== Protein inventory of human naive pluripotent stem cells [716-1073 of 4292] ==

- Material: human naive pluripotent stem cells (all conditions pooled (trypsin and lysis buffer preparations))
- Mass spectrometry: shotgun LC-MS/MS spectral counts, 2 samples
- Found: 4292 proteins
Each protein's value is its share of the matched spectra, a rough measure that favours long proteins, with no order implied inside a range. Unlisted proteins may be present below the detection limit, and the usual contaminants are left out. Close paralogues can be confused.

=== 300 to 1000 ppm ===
- AARS2
- ABCF2
- ADNP
- AIMP1
- ANP32A
- ANXA1
- ANXA7
- API5
- ARF5
- ASRGL1
- ATG3
- ATP5PB
- ATP5PD
- ATRX
- BOP1
- BTF3
- BUB3
- CALD1
- CBX1
- CHORDC1
- CKAP4
- CLINT1
- CNOT1
- COX5A
- CPD
- CPSF6
- CSTF3
- CUL4B
- DCTN2
- DDX27
- DIS3
- DLG3
- DST
- DYNC1I2
- DYNC1LI2
- DYNLL2
- ECHS1
- EHD1
- EIF2A
- EIF4B
- EIF4E
- ELAC2
- ELOC
- EPB41L2
- EWSR1
- F11R
- FKBP3
- GCC2
- GFM1
- GIGYF2
- GLG1
- GLS
- GNL2
- GOT1
- GOT2
- H1-4
- H1-5
- H2AX
- H2BC13
- H2BC17
- HADHA
- HDAC2
- HMGB1
- HMGB2
- HMOX1
- HNRNPDL
- HNRNPUL1
- HSD17B4
- HSPE1
- IPO9
- JPT1
- KDM3B
- LAMA1
- LIMA1
- LRRC59
- LYAR
- MACF1
- MAPRE1
- MARCKSL1
- MCMBP
- MT-CO2
- MTHFD1L
- MTOR
- MTREX
- MYO5A
- NACA
- NCAPD2
- NES
- NMT1
- NOC2L
- NOMO2
- NSF
- NSFL1C
- NUDCD1
- NUP50
- OGFOD1
- OLAH
- P4HA1
- P4HA2
- PABPC4
- PCMT1
- PDHA1
- PDLIM5
- PELP1
- PITRM1
- PLBD1
- PNP
- POLD1
- POLDIP3
- POLR1A
- POR
- PPIB
- PRDX3
- PRDX4
- PRRC2B
- PSMA1
- PSMB1
- PSMB4
- PSMD5
- PSMD7
- PSPC1
- PYGL
- RAB5C
- RAD23B
- RAE1
- RBM8A
- RBMX
- RCN2
- RNH1
- RPL23
- RPL23A
- RPL7A
- RPN2
- RPS15
- RPS20
- RPS6
- RRP1
- RTN4
- RTRAF
- SAMM50
- SEPHS1
- SEPTIN11
- SKP1
- SLK
- SLTM
- SNRPD3
- SNW1
- SPAG9
- SRM
- SSBP1
- STMN1
- STRBP
- SUCLG1
- SUN1
- SWAP70
- TES
- TFG
- TNPO3
- TNS3
- TP53BP1
- TRIM24
- TRIP12
- TUBA1B
- U2SURP
- UACA
- UBA6
- UBE2N
- UPP1
- UTP20
- WASHC2A
- WDR44
- XPO7
- YME1L1
- YTHDF3
- ZCCHC8
- ZNF638

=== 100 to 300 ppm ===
- ACAT2
- ACBD3
- ACTR2
- ADI1
- ADSS2
- AKAP8
- ALPP
- ANKRD17
- ANXA11
- ANXA3
- ARHGDIA
- ARID1A
- ATAD3A
- ATF7IP
- ATL2
- ATP2B1
- BCL2L13
- BSG
- BYSL
- CAB39
- CAPZA2
- CBS
- CDC42
- CDV3
- CHERP
- COL1A1
- COPE
- COPS3
- CORO1C
- CPSF1
- CRKL
- CSNK2B
- CSTF2
- CTPS1
- CYB5R3
- DDX19A
- DDX42
- DEK
- DFFA
- DHX30
- DHX36
- DIAPH1
- DNAJB6
- DRG1
- DYNC1LI1
- EIF3H
- EPS15
- ETF1
- ETFA
- FAM3C
- FARSB
- FBL
- GJA1
- GPD2
- GRPEL1
- H2AZ1
- HADH
- HADHB
- HAT1
- HDGF
- HM13
- HMOX2
- HNRNPA0
- HTATSF1
- IFITM3
- IGF2BP1
- ITGB1
- KDM1A
- KIF11
- KIF21A
- KIF23
- KIF2C
- KLC1
- KLRG2
- KPNA6
- LETM1
- LIN28A
- LMAN1
- MAPK1
- MGA
- MRS2
- MTA3
- MYO1B
- NAGK
- NANS
- NCLN
- NELFE
- NIFK
- NOP16
- NPLOC4
- NUFIP2
- NUP107
- NUP62
- NVL
- OGA
- OGFR
- OLA1
- OSBP
- OTUB1
- OXSR1
- PACSIN3
- PARN
- PES1
- PFKP
- PITPNB
- PLXNB2
- PMPCA
- POLR1C
- POP1
- PPAT
- PPID
- PPM1B
- PSMD14
- PSMD9
- PSPH
- PTGES3
- PTPN12
- PUS1
- RAB1A
- RAD21
- RANBP1
- RFC2
- RNMT
- RPA1
- RPAP3
- RPL24
- RPS15A
- RPS21
- RPS6KA1
- RRP7A
- SALL4
- SCFD1
- SCRN1
- SEC22B
- SEPTIN2
- SEPTIN7
- SETX
- SF3B5
- SLC25A13
- SLC25A5
- SLIRP
- SMAP
- SMARCAD1
- SNAP23
- SNRPA1
- SNRPD2
- SNX5
- SNX6
- SOD1
- SORBS1
- SPIN1
- SPTLC1
- SRSF3
- SRSF6
- SSR4
- STAU1
- STRN
- TEX10
- THOP1
- TM9SF2
- TMF1
- TSR1
- TWF2
- TXLNG
- UAP1L1
- UBE2O
- UBE2V1
- UMPS
- URB1
- USP10
- USP39
- UTF1
- UTP14A
- VDAC3
- VPS26A
- WAPL
- WDR36
- WDR5
- XAB2
- YWHAG
- ZC3H11A
- ZFR